PPP1R14A, Protein phosphatase 1 regulatory inhibitor subunit 14A, Bos taurus

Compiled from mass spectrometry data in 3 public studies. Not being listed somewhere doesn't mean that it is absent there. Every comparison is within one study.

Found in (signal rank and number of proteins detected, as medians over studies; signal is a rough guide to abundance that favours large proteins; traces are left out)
cerebral cortex	rank 700 of 1200 (1 study)
submandibular gland	rank 1500 of 3100 (1 study)
testis	rank 2700 of 4400 (1 study)